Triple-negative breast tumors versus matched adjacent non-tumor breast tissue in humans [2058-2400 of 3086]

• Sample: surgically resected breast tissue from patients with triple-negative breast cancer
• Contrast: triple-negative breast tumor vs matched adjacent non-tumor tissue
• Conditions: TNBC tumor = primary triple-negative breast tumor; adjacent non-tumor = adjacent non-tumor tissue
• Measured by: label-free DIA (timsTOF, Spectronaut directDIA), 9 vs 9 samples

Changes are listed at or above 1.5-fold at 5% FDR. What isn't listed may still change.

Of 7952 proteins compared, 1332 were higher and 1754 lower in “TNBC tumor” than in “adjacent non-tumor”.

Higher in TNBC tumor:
• QRSL1 – Glutamyl-tRNA(Gln) amidotransferase subunit A, mitochondrial  1.6-fold, 6/6 agree
• DIPK2A – Divergent protein kinase domain 2A  1.6-fold, 7/9 agree
• FNBP1L – Formin-binding protein 1-like  1.6-fold, 8/9 agree
• ARHGAP35 – Rho GTPase-activating protein 35  1.6-fold, 8/8 agree
• BID – BH3-interacting domain death agonist  1.6-fold, 9/9 agree
• CAP1 – Adenylyl cyclase-associated protein  1.6-fold, 9/9 agree
• AKAP8L – A-kinase anchor protein 8-like  1.6-fold, 6/6 agree
• RUSF1 – RUS family member 1  1.6-fold, 9/9 agree
• TRMT6 – tRNA (adenine(58)-N(1))-methyltransferase non-catalytic subunit TRM6  1.6-fold, 6/6 agree
• RARS1 – Arginine--tRNA ligase, cytoplasmic  1.6-fold, 9/9 agree
• SF3B1 – Splicing factor 3B subunit 1  1.6-fold, 9/9 agree
• COG6 – Conserved oligomeric Golgi complex subunit 6  1.6-fold, 9/9 agree
• RER1 – Protein RER1  1.6-fold, 7/9 agree
• TRPM4 – Transient receptor potential cation channel subfamily M member 4  1.6-fold, 7/7 agree
• RRS1 – Ribosome biogenesis regulatory protein homolog  1.6-fold, 9/9 agree
• TMC4 – Transmembrane channel-like protein  1.6-fold, 6/6 agree
• NAP1L1 – Nucleosome assembly protein 1 like 1  1.6-fold, 9/9 agree
• B7Z6C9 – Transmembrane 9 superfamily member  1.6-fold, 9/9 agree
• ZYX – Zyxin  1.6-fold, 8/9 agree
• SRSF4 – Serine/arginine-rich splicing factor 4  1.6-fold, 8/9 agree
• PSMG3 – Proteasome assembly chaperone 3  1.6-fold, 8/9 agree
• PAK1 – Serine/threonine-protein kinase PAK 1  1.6-fold, 9/9 agree
• BTF3 – Transcription factor BTF3  1.6-fold, 9/9 agree
• RAP1GDS1 – Rap1 GTPase-GDP dissociation stimulator 1  1.6-fold, 9/9 agree
• SLC25A5 – ADP/ATP translocase 2  1.6-fold, 9/9 agree
• PSAP – Prosaposin  1.6-fold, 9/9 agree
• TMEM209 – Transmembrane protein 209  1.6-fold, 6/6 agree
• ATP6V1H – V-type proton ATPase subunit H  1.6-fold, 9/9 agree
• STXBP2 – Syntaxin-binding protein 2  1.6-fold, 9/9 agree
• PPFIBP2 – Liprin-beta-2  1.6-fold, 7/8 agree
• PAICS – Bifunctional phosphoribosylaminoimidazole carboxylase/phosphoribosylaminoimidazole succinocarboxamide synthetase  1.6-fold, 8/9 agree
• SFXN1 – Sideroflexin-1  1.6-fold, 9/9 agree
• KIF2A – Kinesin-like protein KIF2A  1.6-fold, 9/9 agree
• MRPS23 – Small ribosomal subunit protein mS23  1.6-fold, 8/9 agree
• PI4K2B – Phosphatidylinositol 4-kinase type 2-beta  1.6-fold, 6/8 agree
• NUDC – Nuclear migration protein nudC  1.6-fold, 9/9 agree
• SAP30BP – SAP30-binding protein  1.6-fold, 8/9 agree
• EIF5B – Eukaryotic translation initiation factor 5B  1.6-fold, 9/9 agree
• PDS5A – Sister chromatid cohesion protein PDS5 homolog A  1.6-fold, 8/8 agree
• B3KQ18 – Alpha-1,3-mannosyl-glycoprotein 2-beta-N-acetylglucosaminyltransferase  1.6-fold, 8/9 agree
• SPINT1 – Kunitz-type protease inhibitor 1  1.6-fold, 8/9 agree
• DAP3 – Small ribosomal subunit protein mS29  1.6-fold, 9/9 agree
• MRPL11 – Large ribosomal subunit protein uL11m  1.6-fold, 8/9 agree
• ATP5MJ – ATP synthase membrane subunit j  1.6-fold, 8/9 agree
• SF3A3 – Splicing factor 3A subunit 3  1.6-fold, 9/9 agree
• COPZ1 – Coatomer subunit zeta-1  1.6-fold, 9/9 agree
• ERGIC1 – Endoplasmic reticulum-Golgi intermediate compartment protein 1  1.6-fold, 9/9 agree
• NOP56 – Nucleolar protein 56  1.6-fold, 8/9 agree
• CHRAC1 – Chromatin accessibility complex protein 1  1.6-fold, 9/9 agree
• PGM2L1 – Glucose 1,6-bisphosphate synthase  1.6-fold, 9/9 agree
• TP53I11 – Tumor protein p53-inducible protein 11  1.6-fold, 8/8 agree
• CARD19 – Caspase recruitment domain-containing protein 19  1.6-fold, 7/8 agree
• B2RDE8 – cDNA, FLJ96580, highly similar to Homo sapiens hepatoma-derived growth factor (high-mobility group protein 1-like) (HDGF), mRNA  1.6-fold, 9/9 agree
• RBM12B – RNA-binding protein 12B  1.6-fold, 9/9 agree
• SMAD2 – Mothers against decapentaplegic homolog 2  1.6-fold, 7/9 agree
• IPO11 – Importin-11  1.6-fold, 9/9 agree
• DNTTIP2 – Deoxynucleotidyltransferase terminal-interacting protein 2  1.6-fold, 5/5 agree
• PEX14 – Peroxisomal membrane protein PEX14  1.6-fold, 8/9 agree
• AP3M2 – AP-3 complex subunit mu-2  1.6-fold, 9/9 agree
• HACD3 – Very-long-chain (3R)-3-hydroxyacyl-CoA dehydratase 3  1.6-fold, 9/9 agree
• SUMF2 – Inactive C-alpha-formylglycine-generating enzyme 2  1.6-fold, 8/9 agree
• TNPO3 – Transportin-3  1.6-fold, 9/9 agree
• AHSA1 – Activator of 90 kDa heat shock protein ATPase homolog 1  1.6-fold, 9/9 agree
• CHCHD5 – Coiled-coil-helix-coiled-coil-helix domain-containing protein 5  1.6-fold, 6/6 agree
• HMOX2 – Heme oxygenase 2  1.6-fold, 9/9 agree
• UPF2 – Regulator of nonsense transcripts 2  1.6-fold, 9/9 agree
• MTA3 – Metastasis-associated protein MTA3  1.6-fold, 8/8 agree
• ZMPSTE24 – CAAX prenyl protease 1 homolog  1.6-fold, 9/9 agree
• EIF1 – Eukaryotic translation initiation factor 1  1.6-fold, 9/9 agree
• GATAD2B – Transcriptional repressor p66-beta  1.6-fold, 9/9 agree
• RIGI – Antiviral innate immune response receptor RIG-I  1.6-fold, 8/9 agree
• DPY30 – Protein dpy-30 homolog  1.6-fold, 7/9 agree
• TOR1AIP1 – Torsin-1A-interacting protein 1  1.6-fold, 9/9 agree
• INTS10 – Integrator complex subunit 10  1.6-fold, 8/8 agree
• B4DH07 – Presequence protease, mitochondrial  1.6-fold, 9/9 agree
• SMARCC1 – SMARCC1 protein  1.6-fold, 8/9 agree
• RAE1 – mRNA export factor RAE1  1.6-fold, 8/9 agree
• SHC1 – SHC-transforming protein 1  1.6-fold, 8/9 agree
• CTSL – Procathepsin L  1.6-fold, 9/9 agree
• HYOU1 – Hypoxia up-regulated protein 1  1.6-fold, 9/9 agree
• PPP5C – Serine/threonine-protein phosphatase 5  1.6-fold, 9/9 agree
• PRPF40A – Pre-mRNA-processing factor 40 homolog A  1.6-fold, 9/9 agree
• GAK – Cyclin-G-associated kinase  1.6-fold, 9/9 agree
• USP39 – Ubiquitin carboxyl-terminal hydrolase 39  1.6-fold, 9/9 agree
• DAZAP1 – DAZ-associated protein 1  1.6-fold, 9/9 agree
• CXorf38 – Uncharacterized protein CXorf38  1.6-fold, 9/9 agree
• HLA-B – HLA class I histocompatibility antigen, B alpha chain  1.6-fold, 7/9 agree
• OSBPL5 – Oxysterol-binding protein-related protein 5  1.6-fold, 6/6 agree
• ABCF1 – ATP-binding cassette sub-family F member 1  1.6-fold, 9/9 agree
• DHX15 – ATP-dependent RNA helicase DHX15  1.6-fold, 9/9 agree
• LRWD1 – Leucine-rich repeat and WD repeat-containing protein 1  1.6-fold, 7/9 agree
• SLC33A1 – Acetyl-coenzyme A transporter 1  1.6-fold, 7/8 agree
• XPOT – Exportin-T  1.6-fold, 9/9 agree
• HNRNPL – Heterogeneous nuclear ribonucleoprotein L  1.6-fold, 9/9 agree
• POLDIP3 – Polymerase delta-interacting protein 3  1.6-fold, 9/9 agree
• ATXN2 – Ataxin 2  1.6-fold, 6/7 agree
• SSU72 – RNA polymerase II subunit A C-terminal domain phosphatase SSU72  1.6-fold, 9/9 agree
• DHX30 – ATP-dependent RNA helicase DHX30  1.6-fold, 9/9 agree
• HLA-DQB1 – HLA class II histocompatibility antigen, DQ beta 1 chain  1.6-fold, 9/9 agree
• INTS9 – Integrator complex subunit 9  1.6-fold, 8/8 agree
• TMED10 – Transmembrane emp24 domain-containing protein 10  1.6-fold, 9/9 agree
• QSOX2 – Sulfhydryl oxidase 2  1.6-fold, 8/8 agree
• NOP9 – Nucleolar protein 9  1.6-fold, 8/9 agree
• ARFGEF2 – Brefeldin A-inhibited guanine nucleotide-exchange protein 2  1.6-fold, 8/8 agree
• NME1-NME2 – Nucleoside diphosphate kinase  1.6-fold, 9/9 agree
• RPL23A – Large ribosomal subunit protein uL23  1.6-fold, 8/9 agree
• GSK3A – Glycogen synthase kinase-3 alpha  1.6-fold, 7/9 agree
• SMS – Spermine synthase  1.6-fold, 8/9 agree
• TBC1D10A – TBC1 domain family member 10A  1.6-fold, 8/8 agree
• HLA-DRB1 – HLA class II histocompatibility antigen, DRB1 beta chain  1.6-fold, 8/9 agree
• HSPE1 – 10 kDa heat shock protein, mitochondrial  1.6-fold, 8/9 agree
• RPL27 – Large ribosomal subunit protein eL27  1.6-fold, 8/9 agree
• DNAJC1 – DnaJ homolog subfamily C member 1  1.6-fold, 6/6 agree
• VARS1 – Valine--tRNA ligase  1.6-fold, 9/9 agree
• GOSR1 – Golgi SNAP receptor complex member 1  1.6-fold, 9/9 agree
• FKBP11 – Peptidyl-prolyl cis-trans isomerase FKBP11  1.6-fold, 8/9 agree
• RDH11 – Retinol dehydrogenase 11  1.6-fold, 9/9 agree
• KIAA2013 – Uncharacterized protein KIAA2013  1.6-fold, 7/8 agree
• RPL11 – Large ribosomal subunit protein uL5  1.6-fold, 9/9 agree
• SPRYD7 – SPRY domain-containing protein 7  1.6-fold, 6/6 agree
• FDXR – NADPH:adrenodoxin oxidoreductase, mitochondrial  1.6-fold, 9/9 agree
• SRP68 – Signal recognition particle subunit SRP68  1.6-fold, 9/9 agree
• IRF9 – Interferon regulatory factor 9  1.6-fold, 7/8 agree
• SUPT16H – FACT complex subunit SPT16  1.6-fold, 8/9 agree
• ATP6V1G1 – V-type proton ATPase subunit G 1  1.6-fold, 9/9 agree
• ELP3 – Elongator complex protein 3  1.6-fold, 9/9 agree
• NLN – Neurolysin, mitochondrial  1.6-fold, 9/9 agree
• SMARCA4 – SWI/SNF-related matrix-associated actin-dependent regulator of chromatin subfamily A member 4  1.6-fold, 5/6 agree
• CLCN3 – H(+)/Cl(-) exchange transporter 3  1.6-fold, 7/8 agree
• TBCB – Tubulin-folding cofactor B  1.6-fold, 9/9 agree
• RTCA – RNA 3'-terminal phosphate cyclase  1.6-fold, 9/9 agree
• PGP – Glycerol-3-phosphate phosphatase  1.6-fold, 9/9 agree
• HEATR5B – HEAT repeat-containing protein 5B  1.6-fold, 8/8 agree
• BCL2L1 – Bcl-2-like protein 1  1.6-fold, 8/9 agree
• SH3GL1 – Endophilin-A2  1.6-fold, 9/9 agree
• RBM5 – RNA-binding protein 5  1.6-fold, 8/8 agree
• GTF3C1 – General transcription factor 3C polypeptide 1  1.6-fold, 8/8 agree
• OVCA2 – Esterase OVCA2  1.6-fold, 7/9 agree
• SPTLC2 – Serine palmitoyltransferase 2  1.6-fold, 8/9 agree
• NUP35 – Nucleoporin NUP35  1.6-fold, 8/9 agree
• MRPL10 – Large ribosomal subunit protein uL10m  1.6-fold, 6/7 agree
• CIAO3 – Cytosolic iron-sulfur assembly component 3  1.6-fold, 7/8 agree
• TRMT2A – tRNA (uracil-5-)-methyltransferase homolog A  1.6-fold, 6/7 agree
• TXLNA – Alpha-taxilin  1.6-fold, 9/9 agree
• POGZ – Pogo transposable element with ZNF domain  1.6-fold, 9/9 agree
• HOOK1 – Protein Hook homolog 1  1.6-fold, 8/8 agree
• METTL26 – Methyltransferase-like 26  1.6-fold, 8/9 agree
• RBM14 – RNA-binding protein 14  1.6-fold, 8/9 agree
• TMEM33 – Transmembrane protein 33  1.6-fold, 9/9 agree
• TEX2 – Testis-expressed protein 2  1.6-fold, 6/6 agree
• PPWD1 – Peptidylprolyl isomerase domain and WD repeat-containing protein 1  1.6-fold, 8/9 agree
• NAXE – NAD(P)H-hydrate epimerase  1.6-fold, 7/9 agree
• SELENOT – Thioredoxin reductase-like selenoprotein T  1.6-fold, 9/9 agree
• PDPK1 – 3-phosphoinositide-dependent protein kinase 1  1.6-fold, 9/9 agree
• COPE – Coatomer subunit epsilon  1.6-fold, 9/9 agree
• MRPL47 – Large ribosomal subunit protein uL29m  1.6-fold, 9/9 agree
• ZW10 – Centromere/kinetochore protein zw10 homolog  1.6-fold, 9/9 agree
• KIF1B – Kinesin-like protein KIF1B  1.6-fold, 9/9 agree
• BOP1 – Ribosome biogenesis protein BOP1  1.6-fold, 8/8 agree
• FAM120A – Family with sequence similarity 120 member A  1.6-fold, 9/9 agree
• GGA1 – ADP-ribosylation factor-binding protein GGA1  1.6-fold, 8/9 agree
• PAIP1 – Polyadenylate-binding protein-interacting protein 1  1.6-fold, 9/9 agree
• ARL1 – ADP-ribosylation factor-like protein 1  1.6-fold, 9/9 agree
• CLINT1 – Clathrin interactor 1  1.6-fold, 8/9 agree
• SMAP1 – Stromal membrane-associated protein 1  1.6-fold, 8/9 agree
• ANKRD17 – Ankyrin repeat domain-containing protein 17  1.6-fold, 9/9 agree
• SRSF7 – Serine/arginine-rich splicing factor 7  1.6-fold, 8/9 agree
• CTBP2 – C-terminal-binding protein 2  1.6-fold, 8/9 agree
• SEPHS1 – Selenide, water dikinase 1  1.6-fold, 9/9 agree
• FUS – RNA-binding protein FUS  1.6-fold, 9/9 agree
• LRRC40 – Leucine-rich repeat-containing protein 40  1.6-fold, 9/9 agree

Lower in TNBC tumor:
• SVEP1 – Sushi, von Willebrand factor type A, EGF and pentraxin domain-containing protein 1  2.9-fold, 9/9 agree
• LAIR1 – Leukocyte-associated immunoglobulin-like receptor 1  2.9-fold, 8/9 agree
• PRXL2A – Peroxiredoxin-like 2A  2.9-fold, 9/9 agree
• RILP – Rab-interacting lysosomal protein  2.9-fold, 9/9 agree
• MAP3K20 – Mitogen-activated protein kinase kinase kinase 20  2.9-fold, 9/9 agree
• LDB3 – LIM domain-binding protein 3  2.9-fold, 6/6 agree
• ARHGAP6 – Rho GTPase-activating protein 6  2.9-fold, 8/8 agree
• A0A5C2G1W4 – IGL c2540_light_IGKV3-20_IGKJ1  2.9-fold, 9/9 agree
• A0A5C2GNU6 – IG c888_heavy_IGHV3-66_IGHD2-2_IGHJ3  2.9-fold, 7/8 agree
• TMBIM1 – Protein lifeguard 3  2.9-fold, 9/9 agree
• RBP4 – Retinol-binding protein 4  2.9-fold, 9/9 agree
• APOB – Apolipoprotein B-100  2.9-fold, 9/9 agree
• CORO2B – Coronin-2B  2.9-fold, 9/9 agree
• ALDOC – Fructose-bisphosphate aldolase C  2.9-fold, 7/9 agree
• GIMAP8 – GTPase IMAP family member 8  2.9-fold, 9/9 agree
• CD163L1 – Scavenger receptor cysteine-rich type 1 protein M160  2.8-fold, 9/9 agree
• LAMC3 – Laminin subunit gamma-3  2.8-fold, 9/9 agree
• PPP1R12B – Protein phosphatase 1 regulatory subunit  2.8-fold, 9/9 agree
• CRTAC1 – Cartilage acidic protein 1  2.8-fold, 9/9 agree
• CFL2 – Cofilin-2  2.8-fold, 9/9 agree
• MBLAC1 – Metallo-beta-lactamase domain-containing protein 1  2.8-fold, 4/4 agree
• A0A5C2GLP0 – IG c606_light_IGKV3-20_IGKJ4  2.8-fold, 9/9 agree
• NES – Nestin  2.8-fold, 9/9 agree
• LTBP4 – Latent-transforming growth factor beta-binding protein 4  2.8-fold, 8/9 agree
• A0A5C2FYG7 – IGL c1216_light_IGKV3-20_IGKJ2  2.8-fold, 9/9 agree
• ITM2B – Integral membrane protein 2B  2.8-fold, 8/9 agree
• ADGRF5 – Adhesion G protein-coupled receptor F5  2.8-fold, 8/9 agree
• CD47 – Leukocyte surface antigen CD47  2.8-fold, 9/9 agree
• ATF6B – Cyclic AMP-dependent transcription factor ATF-6 beta  2.8-fold, 9/9 agree
• ARHGEF37 – Rho guanine nucleotide exchange factor 37  2.8-fold, 6/6 agree
• STAT4 – Signal transducer and activator of transcription 4  2.8-fold, 5/5 agree
• KCTD10 – BTB/POZ domain-containing adapter for CUL3-mediated RhoA degradation protein 3  2.8-fold, 6/6 agree
• NME7 – Nucleoside diphosphate kinase homolog 7  2.8-fold, 7/7 agree
• NFIB – Nuclear factor 1 B-type  2.8-fold, 9/9 agree
• TPPP – Tubulin polymerization-promoting protein  2.8-fold, 6/6 agree
• KLNI – Kallikrein I  2.8-fold, 3/3 agree
• ECHDC1 – Ethylmalonyl-CoA decarboxylase  2.8-fold, 8/9 agree
• CLDN5 – Claudin-5  2.8-fold, 2/2 agree
• BTNL9 – Butyrophilin-like protein 9  2.8-fold, 4/4 agree
• A0A384MDQ7 – Epididymis secretory sperm binding protein  2.8-fold, 9/9 agree
• SERPINA10 – Protein Z-dependent protease inhibitor  2.8-fold, 9/9 agree
• MPP2 – MAGUK p55 subfamily member 2  2.8-fold, 5/6 agree
• GPT – Alanine aminotransferase 1  2.8-fold, 6/7 agree
• MFAP4 – Microfibril-associated glycoprotein 4  2.8-fold, 9/9 agree
• CALHM2 – Calcium homeostasis modulator protein 2  2.8-fold, 9/9 agree
• FST – Follistatin  2.8-fold, 5/5 agree
• A0A5C2GP13 – IG c38_heavy_IGHV3-74_IGHD2-15_IGHJ4  2.8-fold, 9/9 agree
• MICALL2 – MICAL-like protein 2  2.8-fold, 5/6 agree
• DERL3 – Derlin-3  2.8-fold, 6/6 agree
• PGLYRP2 – N-acetylmuramoyl-L-alanine amidase  2.7-fold, 9/9 agree
• HYI – Putative hydroxypyruvate isomerase  2.7-fold, 9/9 agree
• A0A5C2G9H3 – IGH + IGL c490_heavy_IGHV1-18_IGHD2-21_IGHJ4  2.7-fold, 9/9 agree
• CD200 – OX-2 membrane glycoprotein  2.7-fold, 9/9 agree
• JAM2 – Junctional adhesion molecule B  2.7-fold, 9/9 agree
• A0A5C2GVJ9 – IG c529_light_IGLV3-25_IGLJ2  2.7-fold, 8/9 agree
• ABI3BP – Target of Nesh-SH3  2.7-fold, 9/9 agree
• FCGRT – IgG receptor FcRn large subunit p51  2.7-fold, 9/9 agree
• A0A5C2FZ24 – IGL c2149_light_IGKV3D-7_IGKJ1  2.7-fold, 7/7 agree
• ABLIM2 – Actin-binding LIM protein 2  2.7-fold, 5/5 agree
• RERG – Ras-related and estrogen-regulated growth inhibitor  2.7-fold, 9/9 agree
• A0A7S5BZY8 – IGH c1014_heavy_IGHV3-74_IGHD5-24_IGHJ4  2.7-fold, 9/9 agree
• RUNDC3A – RUN domain-containing protein 3A  2.7-fold, 8/8 agree
• MSRA – Mitochondrial peptide methionine sulfoxide reductase  2.7-fold, 9/9 agree
• ITIH2 – Inter-alpha-trypsin inhibitor heavy chain H2  2.7-fold, 9/9 agree
• STOM – Stomatin  2.7-fold, 9/9 agree
• JAM3 – Junctional adhesion molecule C  2.7-fold, 9/9 agree
• A0A7S5EXU5 – IGH c2178_heavy_IGHV4-34_IGHD6-13_IGHJ6  2.7-fold, 8/9 agree
• A0A8Q3SIA1 – Complement factor H  2.7-fold, 9/9 agree
• A0A0X9UWM4 – IBM-A3 heavy chain variable region  2.7-fold, 6/6 agree
• ARG1 – Arginase-1  2.7-fold, 7/7 agree
• TNS1 – Tensin-1  2.7-fold, 9/9 agree
• ESAM – Endothelial cell-selective adhesion molecule  2.7-fold, 9/9 agree
• PPP1R14A – Protein phosphatase 1 regulatory subunit 14A  2.7-fold, 7/7 agree
• CALB2 – Calretinin  2.7-fold, 8/9 agree
• CD34 – Hematopoietic progenitor cell antigen CD34  2.7-fold, 3/3 agree
• AASS – Alpha-aminoadipic semialdehyde synthase, mitochondrial  2.7-fold, 9/9 agree
• A0A5C2G3Z0 – IGL c4011_light_IGKV1D-13_IGKJ3  2.7-fold, 8/9 agree
• PLCD1 – 1-phosphatidylinositol 4,5-bisphosphate phosphodiesterase delta-1  2.7-fold, 9/9 agree
• C8G – Complement component C8 gamma chain  2.7-fold, 9/9 agree
• AKR1C3 – Aldo-keto reductase family 1 member C3  2.7-fold, 8/9 agree
• L1CAM – Neural cell adhesion molecule L1  2.7-fold, 6/6 agree
• PECR – Peroxisomal trans-2-enoyl-CoA reductase  2.7-fold, 8/9 agree
• EMILIN2 – EMILIN-2  2.7-fold, 9/9 agree
• MBLAC2 – Acyl-coenzyme A thioesterase MBLAC2  2.6-fold, 9/9 agree
• KBTBD4 – Kelch repeat and BTB domain-containing protein 4  2.6-fold, 3/3 agree
• CD200R1 – CD200R1 protein  2.6-fold, 6/6 agree
• COLEC12 – Collectin-12  2.6-fold, 9/9 agree
• A0A5C2G7D9 – IGH c522_heavy__IGHV5-51_IGHD3-10_IGHJ6  2.6-fold, 4/4 agree
• APOC1 – Apolipoprotein C-I  2.6-fold, 9/9 agree
• SIGLEC1 – Sialoadhesin  2.6-fold, 9/9 agree
• CLIC5 – Chloride intracellular channel protein 5  2.6-fold, 8/9 agree
• SORBS2 – Sorbin and SH3 domain containing 2  2.6-fold, 9/9 agree
• GGT5 – Glutathione hydrolase 5 proenzyme  2.6-fold, 9/9 agree
• CES3 – Carboxylesterase 3  2.6-fold, 4/4 agree
• BLTP2 – Bridge-like lipid transfer protein family member 2  2.6-fold, 7/7 agree
• LAMA1 – Laminin subunit alpha-1  2.6-fold, 4/4 agree
• LUM – Lumican  2.6-fold, 8/9 agree
• ANGPTL2 – Angiopoietin-related protein 2  2.6-fold, 8/9 agree
• SERPING1 – Plasma protease C1 inhibitor  2.6-fold, 9/9 agree
• FUNDC2 – FUN14 domain-containing protein 2  2.6-fold, 9/9 agree
• A0A142CHG9 – Guanine nucleotide-binding protein G(o) subunit alpha  2.6-fold, 9/9 agree
• COQ3 – Ubiquinone biosynthesis O-methyltransferase, mitochondrial  2.6-fold, 7/8 agree
• ACAA2 – Acetyl-CoA acyltransferase 2  2.6-fold, 9/9 agree
• C7 – Complement component C7  2.6-fold, 9/9 agree
• PLPP1 – Phospholipid phosphatase 1  2.6-fold, 9/9 agree
• PLXNA4 – Plexin-A4  2.6-fold, 7/8 agree
• DAAM2 – Disheveled-associated activator of morphogenesis 2  2.6-fold, 9/9 agree
• A0A7T0PWX5 – Immunglobulin heavy chain variable region  2.6-fold, 3/3 agree
• A0A5C2GXV2 – IG c540_light_IGKV1-5_IGKJ2  2.6-fold, 6/7 agree
• TFAP2C – Transcription factor AP-2 gamma  2.6-fold, 5/6 agree
• CNRIP1 – CB1 cannabinoid receptor-interacting protein 1  2.6-fold, 8/9 agree
• ADD1 – Alpha-adducin  2.6-fold, 9/9 agree
• ACTA2 – Actin, aortic smooth muscle  2.6-fold, 9/9 agree
• A0A5C2GDW4 – IG c684_heavy_IGHV3-15_IGHD3-9_IGHJ3  2.6-fold, 9/9 agree
• APOE – Apolipoprotein E  2.6-fold, 9/9 agree
• PC – Pyruvate carboxylase, mitochondrial  2.6-fold, 7/9 agree
• A8K8U2 – Sorting nexin-19  2.6-fold, 7/7 agree
• PCDH18 – Protocadherin-18  2.6-fold, 4/4 agree
• CPNE2 – Copine-2  2.6-fold, 9/9 agree
• SNTB2 – Beta-2-syntrophin  2.6-fold, 9/9 agree
• A0A5C2GLX4 – IG c356_heavy_IGHV4-59_IGHD4-17_IGHJ4  2.6-fold, 7/9 agree
• A0A5C2GXC2 – IG c1247_heavy_IGHV1-69_IGHD1-1_IGHJ6  2.6-fold, 7/7 agree
• SUSD2 – Sushi domain-containing protein 2  2.5-fold, 9/9 agree
• A0A5C2FYA5 – IGL c1146_light_IGKV1D-33_IGKJ2  2.5-fold, 9/9 agree
• CLIC2 – Chloride intracellular channel protein 2  2.5-fold, 9/9 agree
• CLSTN2 – Calsyntenin-2  2.5-fold, 5/5 agree
• TNS2 – Tensin-2  2.5-fold, 9/9 agree
• A0A5C2GEF2 – IGH + IGL c500_light_IGKV3-20_IGKJ1  2.5-fold, 5/5 agree
• TUBB1 – Tubulin beta-1 chain  2.5-fold, 4/5 agree
• A0A5C2FXG1 – IGL c1671_light_IGLV1-51_IGLJ3  2.5-fold, 7/8 agree
• A0A5C2G7F1 – IGH c258_heavy__IGHV3-43_IGHD5-24_IGHJ4  2.5-fold, 5/5 agree
• C6 – Complement component C6  2.5-fold, 9/9 agree
• VCAM1 – Vascular cell adhesion protein 1  2.5-fold, 9/9 agree
• TMOD2 – Tropomodulin-2  2.5-fold, 9/9 agree
• FGF1 – Fibroblast growth factor 1  2.5-fold, 8/9 agree
• S100A6 – Protein S100-A6  2.5-fold, 8/9 agree
• MAOB – Amine oxidase [flavin-containing] B  2.5-fold, 8/9 agree
• PIGX – GPI alpha-1,4-mannosyltransferase I, stabilizing subunit  2.5-fold, 3/3 agree
• TTN – Titin  2.5-fold, 9/9 agree
• ZNF768 – Zinc finger protein 768  2.5-fold, 6/6 agree
• A0A5C2GQ05 – IG c1476_heavy_IGHV3-7_IGHD4-11_IGHJ4  2.5-fold, 8/8 agree
• C1RL – Complement C1r subcomponent-like protein  2.5-fold, 9/9 agree
• A0A7S5C4E4 – IGH c2899_heavy_IGHV5-51_IGHD6-13_IGHJ6  2.5-fold, 3/3 agree
• B2R995 – Malic enzyme  2.5-fold, 9/9 agree
• A0A5C2GG52 – IG c1152_heavy_IGHV3-23_IGHD6-13_IGHJ4  2.5-fold, 8/8 agree
• CYB5R3 – NADH-cytochrome b5 reductase 3  2.5-fold, 9/9 agree
• ITGB3 – Integrin beta-3  2.5-fold, 9/9 agree
• NMT2 – Glycylpeptide N-tetradecanoyltransferase 2  2.5-fold, 9/9 agree
• HMBOX1 – Homeobox-containing protein 1  2.5-fold, 8/9 agree
• VASN – Vasorin  2.5-fold, 9/9 agree
• ENPP2 – Autotaxin  2.5-fold, 9/9 agree
• NPR2 – Atrial natriuretic peptide receptor 2  2.5-fold, 9/9 agree
• AGPAT2 – 1-acyl-sn-glycerol-3-phosphate acyltransferase beta  2.5-fold, 9/9 agree
• CSF1R – Macrophage colony-stimulating factor 1 receptor  2.5-fold, 8/8 agree
• UVRAG – UV radiation resistance-associated gene protein  2.5-fold, 5/5 agree
• A0A5C2GP91 – IG c1205_heavy_IGHV4-39_IGHD6-19_IGHJ4  2.5-fold, 7/9 agree
• LRRC17 – Leucine-rich repeat-containing protein 17  2.5-fold, 7/8 agree
• SERPINB10 – Serpin B10  2.5-fold, 4/4 agree
• A0A5C2GER2 – IG c331_heavy_IGHV3-48_IGHD2-21_IGHJ6  2.5-fold, 9/9 agree
• MYCT1 – Myc target protein 1  2.5-fold, 4/4 agree
• PTPRM – Receptor-type tyrosine-protein phosphatase mu  2.5-fold, 9/9 agree
• RAB3A – Ras-related protein Rab-3A  2.5-fold, 6/7 agree
• Q0PNF2 – Stabilin-1  2.5-fold, 9/9 agree
• A0A5C2G8M3 – IGH + IGL c144_heavy_IGHV3-21_IGHD4-17_IGHJ4  2.5-fold, 5/6 agree
• SIGMAR1 – Sigma non-opioid intracellular receptor 1  2.4-fold, 9/9 agree
• COL5A3 – Collagen alpha-3(V) chain  2.4-fold, 9/9 agree
• CEP350 – Centrosome-associated protein 350  2.4-fold, 9/9 agree
• ZHX3 – Zinc fingers and homeoboxes protein 3  2.4-fold, 8/8 agree
• CYP2U1 – Cytochrome P450 2U1  2.4-fold, 9/9 agree
• HABP2 – Factor VII-activating protease  2.4-fold, 9/9 agree
• A0A5C2G6D1 – IGH c465_heavy__IGHV1-69_IGHD3-9_IGHJ6  2.4-fold, 7/9 agree
• MASP2 – Mannan-binding lectin serine protease 2  2.4-fold, 9/9 agree